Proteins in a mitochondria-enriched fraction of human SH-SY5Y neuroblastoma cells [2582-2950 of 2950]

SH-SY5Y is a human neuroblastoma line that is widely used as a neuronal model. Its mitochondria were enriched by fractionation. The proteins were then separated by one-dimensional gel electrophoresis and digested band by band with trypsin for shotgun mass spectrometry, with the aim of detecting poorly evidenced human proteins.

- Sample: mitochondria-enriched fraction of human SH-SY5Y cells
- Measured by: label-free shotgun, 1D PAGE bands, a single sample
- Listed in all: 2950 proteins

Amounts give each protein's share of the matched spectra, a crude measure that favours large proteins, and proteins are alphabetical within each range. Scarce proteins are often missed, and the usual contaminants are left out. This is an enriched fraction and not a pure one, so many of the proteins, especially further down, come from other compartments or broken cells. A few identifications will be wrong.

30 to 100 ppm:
AAGAB (Alpha- and gamma-adaptin-binding protein p34); AAMP (Angio-associated migratory cell protein); AASDHPPT (L-aminoadipate-semialdehyde dehydrogenase-phosphopantetheinyl transferase); ABCA3 (Phospholipid-transporting ATPase ABCA3); ABCC10 (ATP-binding cassette sub-family C member 10); ACACA (Acetyl-CoA carboxylase 1); ACHE (Acetylcholinesterase); ADO (2-aminoethanethiol dioxygenase); ADPGK (ADP-dependent glucokinase); ALG1 (Chitobiosyldiphosphodolichol beta-mannosyltransferase).
AMPD2 (AMP deaminase 2); ANK3 (Ankyrin-3); ANO8 (Anoctamin-8); ANXA1 (Annexin A1); AP3M1 (AP-3 complex subunit mu-1); APP (Amyloid-beta precursor protein); ARAF (Serine/threonine-protein kinase A-Raf); ARFIP2 (Arfaptin-2); ARHGAP21 (Rho GTPase-activating protein 21); ARHGAP35 (Rho GTPase-activating protein 35).
ARMC6 (Armadillo repeat-containing protein 6); ARPC5L (Actin-related protein 2/3 complex subunit 5-like protein); ASAP1 (Arf-GAP with SH3 domain, ANK repeat and PH domain-containing protein 1); ASPSCR1 (Tether containing UBX domain for GLUT4); ASTN2 (Astrotactin-2); ATG2B (Autophagy-related protein 2 homolog B); ATG3 (Ubiquitin-like-conjugating enzyme ATG3); ATP11A (Phospholipid-transporting ATPase IH); ATP13A2 (Polyamine-transporting ATPase 13A2); ATP6AP2 (Renin receptor).
ATP9A (Probable phospholipid-transporting ATPase IIA); ATXN2 (Ataxin-2); BABAM2 (BRISC and BRCA1-A complex member 2); BCAT1 (Branched-chain-amino-acid aminotransferase, cytosolic); BCL2L1 (Bcl-2-like protein 1); BCL2L2 (Bcl-2-like protein 2); BNIP1 (Vesicle transport protein SEC20); BRCC3 (Lys-63-specific deubiquitinase BRCC36); BROX (BRO1 domain-containing protein BROX); BUB3 (Mitotic checkpoint protein BUB3).
C2CD2L (Phospholipid transfer protein C2CD2L); CASKIN2 (Caskin-2); CCDC134 (Coiled-coil domain-containing protein 134); CCZ1B/CCZ1 (Vacuolar fusion protein CCZ1 homolog B); CD200 (OX-2 membrane glycoprotein); CDK4 (Cyclin-dependent kinase 4); CELSR3 (Cadherin EGF LAG seven-pass G-type receptor 3); CEP41 (Centrosomal protein of 41 kDa); CERS6 (Ceramide synthase 6); CFAP298 (Cilia- and flagella-associated protein 298).
CGREF1 (Cell growth regulator with EF hand domain protein 1); CHGB (Secretogranin-1); CHORDC1 (Cysteine and histidine-rich domain-containing protein 1); CHRNB2 (Neuronal acetylcholine receptor subunit beta-2); CLCC1 (Chloride channel CLIC-like protein 1); CLCN3 (H(+)/Cl(-) exchange transporter 3); CLNS1A (Methylosome subunit pICln); CMPK1 (UMP-CMP kinase); CNOT3 (CCR4-NOT transcription complex subunit 3); COL4A2 (Collagen alpha-2(IV) chain).
COMTD1 (Catechol O-methyltransferase domain-containing protein 1); COPS7A (COP9 signalosome complex subunit 7a); CPSF3 (Cleavage and polyadenylation specificity factor subunit 3); CRABP2 (Cellular retinoic acid-binding protein 2); CSNK2A2 (Casein kinase II subunit alpha'); CTDSP1 (Carboxy-terminal domain RNA polymerase II polypeptide A small phosphatase 1); CTSS (Cathepsin S); CYP7B1 (Cytochrome P450 7B1); DAB2IP (Disabled homolog 2-interacting protein); DAD1 (Dolichyl-diphosphooligosaccharide--protein glycosyltransferase subunit DAD1).
DAG1 (Dystroglycan 1); DAGLB (Diacylglycerol lipase-beta); DCAF7 (DDB1- and CUL4-associated factor 7); DDT (D-dopachrome decarboxylase); DHX15 (ATP-dependent RNA helicase DHX15); DHX29 (ATP-dependent RNA helicase DHX29); DIP2C (Disco-interacting protein 2 homolog C); DIS3L2 (DIS3-like exonuclease 2); DNAAF10 (Dynein axonemal assembly factor 10); DNAJA3 (DnaJ homolog subfamily A member 3, mitochondrial).
DNAJB6 (DnaJ homolog subfamily B member 6); DNAJC2 (DnaJ homolog subfamily C member 2); DNAJC7 (DnaJ homolog subfamily C member 7); DNPEP (Aspartyl aminopeptidase); DOCK1 (Dedicator of cytokinesis protein 1); DOCK11 (Dedicator of cytokinesis protein 11); DPCD (Protein DPCD); DST (Dystonin); DYNLL1 (Dynein light chain 1, cytoplasmic); EDC3 (Enhancer of mRNA-decapping protein 3).
EDEM3 (ER degradation-enhancing alpha-mannosidase-like protein 3); EHBP1 (EH domain-binding protein 1); EHD3 (EH domain-containing protein 3); EI24 (Etoposide-induced protein 2.4 homolog); EIF1B/EIF1 (Eukaryotic translation initiation factor 1b); EIF3J (Eukaryotic translation initiation factor 3 subunit J); EIF4E (Eukaryotic translation initiation factor 4E); EIF4G3 (Eukaryotic translation initiation factor 4 gamma 3); EIPR1 (EARP and GARP complex-interacting protein 1); ELAVL1 (ELAV-like protein 1).
ELMO1 (Engulfment and cell motility protein 1); ELP2 (Elongator complex protein 2); ENOPH1 (Enolase-phosphatase E1); EOLA2 (Protein EOLA2); ERI3 (ERI1 exoribonuclease 3); EXOC7 (Exocyst complex component 7); FAM163A (Protein FAM163A); FAM98C (Protein FAM98C); FAR1 (Fatty acyl-CoA reductase 1); FARSA (Phenylalanine--tRNA ligase alpha subunit).
FDX1 (Adrenodoxin, mitochondrial); FKBP15 (FK506-binding protein 15); FMNL3 (Formin-like protein 3); FNBP1L (Formin-binding protein 1-like); FNTA (Protein farnesyltransferase/geranylgeranyltransferase type-1 subunit alpha); FRMD3 (FERM domain-containing protein 3); FUBP3 (Far upstream element-binding protein 3); FUNDC1 (FUN14 domain-containing protein 1); GALK1 (Galactokinase); GALNT1 (Polypeptide N-acetylgalactosaminyltransferase 1).
GATM (Glycine amidinotransferase, mitochondrial); GDPD1 (Lysophospholipase D GDPD1); GEMIN4 (Gem-associated protein 4); GIGYF2 (GRB10-interacting GYF protein 2); GLT8D1 (Glycosyltransferase 8 domain-containing protein 1); GMFB (Glia maturation factor beta); GMPPA (Mannose-1-phosphate guanylyltransferase regulatory subunit alpha); GOLGA7 (Golgin subfamily A member 7); GOLPH3L (Golgi phosphoprotein 3-like); GORASP2 (Golgi reassembly-stacking protein 2).
GOSR1 (Golgi SNAP receptor complex member 1); GPHN (Gephyrin); GPS1 (COP9 signalosome complex subunit 1); GRAMD1A (Protein Aster-A); GSPT1 (Eukaryotic peptide chain release factor GTP-binding subunit ERF3A); GSTM2 (Glutathione S-transferase Mu 2); HINT3 (Adenosine 5'-monophosphoramidase HINT3); HM13 (Signal peptide peptidase); HNRNPUL2 (Heterogeneous nuclear ribonucleoprotein U-like protein 2); HOMER1 (Homer protein homolog 1).
HS1BP3 (HCLS1-binding protein 3); IFT27 (Intraflagellar transport protein 27 homolog); ISCA2 (Iron-sulfur cluster assembly 2 homolog, mitochondrial); ITCH (E3 ubiquitin-protein ligase Itchy homolog); ITGA7 (Integrin alpha-7); ITSN2 (Intersectin-2); KBTBD11 (Kelch repeat and BTB domain-containing protein 11); KIF14 (Kinesin-like protein KIF14); KIFAP3 (Kinesin-associated protein 3); KPNA1 (Importin subunit alpha-5).
KPNA3 (Importin subunit alpha-4); LAMTOR5 (Ragulator complex protein LAMTOR5); LARP4 (La-related protein 4); LARP4B (La-related protein 4B); LETM2 (LETM1 domain-containing protein LETM2, mitochondrial); LIPA (Lysosomal acid lipase/cholesteryl ester hydrolase); LMAN2L (VIP36-like protein); LNPK (Endoplasmic reticulum junction formation protein lunapark); LONP1 (Lon protease homolog, mitochondrial); LONP2 (Lon protease homolog 2, peroxisomal).
LRRC15 (Leucine-rich repeat-containing protein 15); LRRC8B (Volume-regulated anion channel subunit LRRC8B); LRRFIP1 (Leucine-rich repeat flightless-interacting protein 1); LRRFIP2 (Leucine-rich repeat flightless-interacting protein 2); LSM1 (U6 snRNA-associated Sm-like protein LSm1); LYPLA2 (Acyl-protein thioesterase 2); LYRM2 (LYR motif-containing protein 2); LZTFL1 (Leucine zipper transcription factor-like protein 1); MADD (MAP kinase-activating death domain protein); MAP2K1 (Dual specificity mitogen-activated protein kinase kinase 1).
MAP2K6 (Dual specificity mitogen-activated protein kinase kinase 6); MAPK8 (Mitogen-activated protein kinase 8); MCM3 (DNA replication licensing factor MCM3); METTL17 (Ribosome assembly protein METTL17, mitochondrial); MEX3A (RNA-binding protein MEX3A); MFGE8 (Lactadherin); MFSD10 (Major facilitator superfamily domain-containing protein 10); MGARP (Protein MGARP); MICOS10 (MICOS complex subunit MIC10); MIF4GD (MIF4G domain-containing protein).
MIGA2 (Mitoguardin 2); MMS19 (MMS19 nucleotide excision repair protein homolog); MOV10 (Helicase MOV-10); MPDU1 (Mannose-P-dolichol utilization defect 1 protein); MRPL33 (Large ribosomal subunit protein bL33m); MRPL34 (Large ribosomal subunit protein bL34m); MRPL57 (Large ribosomal subunit protein mL63); MRPS18C (Small ribosomal subunit protein bS18m); MRPS24 (Small ribosomal subunit protein uS3m); MRPS6 (Small ribosomal subunit protein bS6m).
MSI1 (RNA-binding protein Musashi homolog 1); MVB12A (Multivesicular body subunit 12A); MVP (Major vault protein); MYDGF (Myeloid-derived growth factor); MYL6B (Myosin light chain 6B); MYO18A (Unconventional myosin-XVIIIa); MYO9B (Unconventional myosin-IXb); MYORG (Myogenesis-regulating glycosidase); NAV1 (Neuron navigator 1); NDUFA3 (NADH dehydrogenase [ubiquinone] 1 alpha subcomplex subunit 3).
NDUFB3 (NADH dehydrogenase [ubiquinone] 1 beta subcomplex subunit 3); NF2 (Merlin); NFKB2 (Nuclear factor NF-kappa-B p100 subunit); NOCT (Nocturnin); NPC1 (NPC intracellular cholesterol transporter 1); NPM1 (Nucleophosmin); NRBP1 (Nuclear receptor-binding protein); NUBP2 (Cytosolic Fe-S cluster assembly factor NUBP2); NUDT2 (Bis(5'-nucleosyl)-tetraphosphatase [asymmetrical]); NUDT3 (Diphosphoinositol polyphosphate phosphohydrolase 1).
NUDT8 (Mitochondrial coenzyme A diphosphatase NUDT8); NUMB (Protein numb homolog); NUP155 (Nuclear pore complex protein Nup155); NUP62 (Nuclear pore glycoprotein p62); OTUD6B (Deubiquitinase OTUD6B); P3H4 (Endoplasmic reticulum protein SC65); PAAF1 (Proteasomal ATPase-associated factor 1); PAFAH1B3 (Platelet-activating factor acetylhydrolase IB subunit alpha1); PALS1 (Protein PALS1); PBXIP1 (Pre-B-cell leukemia transcription factor-interacting protein 1).
PCBP3 (Poly(rC)-binding protein 3); PDX1 (Pancreas/duodenum homeobox protein 1); PFDN4 (Prefoldin subunit 4); PFDN6 (Prefoldin subunit 6); PGM2 (Phosphopentomutase); PGM3 (Phosphoacetylglucosamine mutase); PGP (Glycerol-3-phosphate phosphatase); PI4KA (Phosphatidylinositol 4-kinase alpha); PIK3C3 (Phosphatidylinositol 3-kinase catalytic subunit type 3); PIK3R4 (Phosphoinositide 3-kinase regulatory subunit 4).
PIKFYVE (1-phosphatidylinositol 3-phosphate 5-kinase); PLCB1 (1-phosphatidylinositol 4,5-bisphosphate phosphodiesterase beta-1); POLR2B (DNA-directed RNA polymerase II subunit RPB2); POLR2E (DNA-directed RNA polymerases I, II, and III subunit RPABC1); PPAT (Amidophosphoribosyltransferase); PPFIA3 (Liprin-alpha-3); PPID (Peptidyl-prolyl cis-trans isomerase D); PPIH (Peptidyl-prolyl cis-trans isomerase H); PPM1K (Protein phosphatase Mn(2+)-dependent 1K); PPP4C (Serine/threonine-protein phosphatase 4 catalytic subunit).
PPP6R3 (Serine/threonine-protein phosphatase 6 regulatory subunit 3); PRMT3 (Protein arginine N-methyltransferase 3); PRUNE1 (Exopolyphosphatase PRUNE1); PSMB4 (Proteasome subunit beta type-4); PSMF1 (Proteasome inhibitor PI31 subunit); PTDSS1 (Phosphatidylserine synthase 1); PTPRE (Receptor-type tyrosine-protein phosphatase epsilon); PTPRF (Receptor-type tyrosine-protein phosphatase F); PURA (Transcriptional activator protein Pur-alpha); QTRT1 (Queuine tRNA-ribosyltransferase catalytic subunit 1).
RAB27B (Ras-related protein Rab-27B); RAB30 (Ras-related protein Rab-30); RAB31 (Ras-related protein Rab-31); RAB43 (Ras-related protein Rab-43); RAB4B (Ras-related protein Rab-4B); RAD23A (UV excision repair protein RAD23 homolog A); RALGAPB (Ral GTPase-activating protein subunit beta); RASA1 (Ras GTPase-activating protein 1); RBBP4 (Histone-binding protein RBBP4); RELA (Transcription factor p65).
RFC4 (Replication factor C subunit 4); RNASEH1 (Ribonuclease H1); RNF214 (RING finger protein 214); RNFT2 (E3 ubiquitin-protein ligase RNFT2); ROR2 (Tyrosine-protein kinase transmembrane receptor ROR2); RPL35A (Large ribosomal subunit protein eL33); RPUSD4 (Pseudouridylate synthase RPUSD4, mitochondrial); RSU1 (Ras suppressor protein 1); RTCA (RNA 3'-terminal phosphate cyclase); RTCB (RNA-splicing ligase RtcB homolog).
SACS (Sacsin); SCAMP4 (Secretory carrier-associated membrane protein 4); SCN3A (Sodium channel protein type 3 subunit alpha); SCRN3 (Secernin-3); SEC23A (Protein transport protein Sec23A); SEC24B (Protein transport protein Sec24B); SEC24D (Protein transport protein Sec24D); SELENOM (Selenoprotein M); SET (Protein SET); SH3GLB1 (Endophilin-B1).
SHOC2 (Leucine-rich repeat protein SHOC-2); SHTN1 (Shootin-1); SIDT2 (SID1 transmembrane family member 2); SKIC8 (Superkiller complex protein 8); SLC19A1 (Reduced folate transporter); SLC23A2 (Solute carrier family 23 member 2); SLC25A38 (Mitochondrial glycine transporter); SLC25A53 (Solute carrier family 25 member 53); SLC26A2 (Sulfate transporter); SLC27A6 (Long-chain fatty acid transport protein 6).
SLC29A1 (Equilibrative nucleoside transporter 1); SLC35A2 (UDP-galactose translocator); SLC35E1 (Solute carrier family 35 member E1); SLC4A2 (Anion exchange protein 2); SLMAP (Sarcolemmal membrane-associated protein); SMC1A (Structural maintenance of chromosomes protein 1A); SNCA (Alpha-synuclein); SNRPA1 (U2 small nuclear ribonucleoprotein A'); SNRPD2 (Small nuclear ribonucleoprotein Sm D2); SNU13 (NHP2-like protein 1).
SNX1 (Sorting nexin-1); SPAST (Spastin); SPCS1 (Signal peptidase complex subunit 1); SPTLC2 (Serine palmitoyltransferase 2); SSR2 (Translocon-associated protein subunit beta); ST13/ST13P4 (Hsc70-interacting protein); STK39 (STE20/SPS1-related proline-alanine-rich protein kinase); STX17 (Syntaxin-17); STX3 (Syntaxin-3); SUPT16H (FACT complex subunit SPT16).
TAOK1 (Serine/threonine-protein kinase TAO1); TATDN3 (Deoxyribonuclease TATDN3); TBC1D5 (TBC1 domain family member 5); TBK1 (Serine/threonine-protein kinase TBK1); TCAIM (T-cell activation inhibitor, mitochondrial); TENM3 (Teneurin-3); THADA (tRNA (32-2'-O)-methyltransferase regulator THADA); THEM6 (Protein THEM6); THUMPD3 (tRNA (guanine(6)-N(2))-methyltransferase THUMP3); TIMM8A (Mitochondrial import inner membrane translocase subunit Tim8 A).
TKFC (Triokinase/FMN cyclase); TMEM106B (Transmembrane protein 106B); TMEM168 (Transmembrane protein 168); TMEM230 (Transmembrane protein 230); TMEM245 (Transmembrane protein 245); TMEM63B (Mechanosensitive cation channel TMEM63B); TOLLIP (Toll-interacting protein); TOP1MT (DNA topoisomerase I, mitochondrial); TOR1B (Torsin-1B); TRAPPC4 (Trafficking protein particle complex subunit 4).
TRIM25 (E3 ubiquitin/ISG15 ligase TRIM25); TRMT112 (Multifunctional methyltransferase subunit TRM112-like protein); TRMT2B (tRNA (uracil-5-)-methyltransferase homolog B); TSPAN33 (Tetraspanin-33); TTC1 (Tetratricopeptide repeat protein 1); TTC13 (Tetratricopeptide repeat protein 13); TTC17 (Tetratricopeptide repeat protein 17); TUBGCP3 (Gamma-tubulin complex component 3); TXLNA (Alpha-taxilin); UACA (Uveal autoantigen with coiled-coil domains and ankyrin repeats).
UBA5 (Ubiquitin-like modifier-activating enzyme 5); UBE2C (Ubiquitin-conjugating enzyme E2 C); UBE2G2 (Ubiquitin-conjugating enzyme E2 G2); UBE2L6 (Ubiquitin/ISG15-conjugating enzyme E2 L6); UBE3C (Ubiquitin-protein ligase E3C); UBXN4 (UBX domain-containing protein 4); UFD1 (Ubiquitin recognition factor in ER-associated degradation protein 1); UGDH (UDP-glucose 6-dehydrogenase); UQCR10 (Cytochrome b-c1 complex subunit 9); USP11 (Ubiquitin carboxyl-terminal hydrolase 11).
USP46 (Ubiquitin carboxyl-terminal hydrolase 46); VASN (Vasorin); VASP (Vasodilator-stimulated phosphoprotein); VAV2 (Guanine nucleotide exchange factor VAV2); VPS16 (Vacuolar protein sorting-associated protein 16 homolog); VPS25 (Vacuolar protein-sorting-associated protein 25); VPS26A (Vacuolar protein sorting-associated protein 26A); VPS41 (Vacuolar protein sorting-associated protein 41 homolog); WASF2 (Actin-binding protein WASF2); WBP2 (WW domain-binding protein 2).
WDR20 (WD repeat-containing protein 20); WDR44 (WD repeat-containing protein 44); XRN2 (5'-3' exoribonuclease 2); YBX2 (Y-box-binding protein 2); YIF1A (Protein YIF1A); ZC3H15 (Zinc finger CCCH domain-containing protein 15); ZCCHC3 (Zinc finger CCHC domain-containing protein 3); ZDHHC13 (Palmitoyltransferase ZDHHC13); ZWILCH (Protein zwilch homolog).